== Putative epimerase (PA14_70550), Pseudomonas aeruginosa [A0A0H2ZJ47] ==

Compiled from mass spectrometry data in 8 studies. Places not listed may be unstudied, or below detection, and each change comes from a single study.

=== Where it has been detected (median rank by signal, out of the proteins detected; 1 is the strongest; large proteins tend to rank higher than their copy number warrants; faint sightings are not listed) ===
- cultured cells — #1000 of 2600 (7 studies, 730 to 1500)

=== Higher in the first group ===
- Pseudomonas aeruginosa UCBPP-PA14 cells in MOPS minimal medium; nutrient-replete growth vs 48 h nitrogen starvation: 1.8-fold (n=4)
- Pseudomonas aeruginosa PA14 liquid cultures; 3 h vs 1 h of growth: 1.5-fold (n=4)